== MICAL like 1 (MICALL1) in Chlorocebus sabaeus ==

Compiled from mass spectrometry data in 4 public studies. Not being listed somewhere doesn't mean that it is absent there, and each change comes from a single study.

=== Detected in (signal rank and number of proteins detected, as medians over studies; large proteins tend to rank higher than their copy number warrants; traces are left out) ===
• Vero E6 cells — rank 1300 of 5100 (2 studies)
• Vero E6 cells (Chlorocebus sabaeus with Severe acute respiratory syndrome coronavirus 2) — rank 1800 of 4400 (3 studies, 1200 to 2100)
• COS-7 cells — rank 3500 of 7900 (1 study)